## BT_1464 Putative acetyltransferase, (GNAT) family in Bacteroides thetaiotaomicron

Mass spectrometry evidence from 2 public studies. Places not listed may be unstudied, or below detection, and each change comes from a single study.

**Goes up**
- Bacteroides thetaiotaomicron VPI-5482 cultures in minimal medium; egg-white protein vs glucose as sole carbon source: quantified only in Egg white (n=3)
- Bacteroides thetaiotaomicron VPI-5482 cultures in minimal medium; mucin vs glucose as sole carbon source: quantified only in Mucin (n=3)
- Bacteroides thetaiotaomicron VPI-5482 cultures in minimal medium; soy protein vs glucose as sole carbon source: quantified only in Soy protein (n=3)
- Bacteroides thetaiotaomicron VPI-5482 cultures in minimal medium; yeast protein vs glucose as sole carbon source: quantified only in Yeast protein (n=3)
- whole cells of Bacteroides thetaiotaomicron VPI-5482; rokA deletion in ppGpp0 background vs ppGpp0 alone: 1.7x (n=6)